# Danio rerio Midasin (mdn1) [A0A8M1RP38]

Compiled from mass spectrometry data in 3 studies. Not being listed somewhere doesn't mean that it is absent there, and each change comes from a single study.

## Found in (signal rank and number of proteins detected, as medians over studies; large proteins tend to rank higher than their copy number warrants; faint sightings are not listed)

  PAC2 cells — no. 2900 of 6400 (1 study)
  embryo — no. 3300 of 7700 (1 study)
  larval trunk — no. 3100 of 5700 (1 study)

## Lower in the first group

  zebrafish PAC2 embryonic cell line cultured cells | day 14 (stationary phase) vs day 8 (exponential phase) | 1.8-fold (n=4)
  zebrafish PAC2 embryonic cell line cultured cells | day 28 (late stationary phase) vs day 4 (early exponential phase) | 1.8-fold (n=3)
  zebrafish PAC2 embryonic cell line cultured cells | day 18 (early stationary phase) vs day 7 (mid-exponential phase) | 1.6-fold (n=3)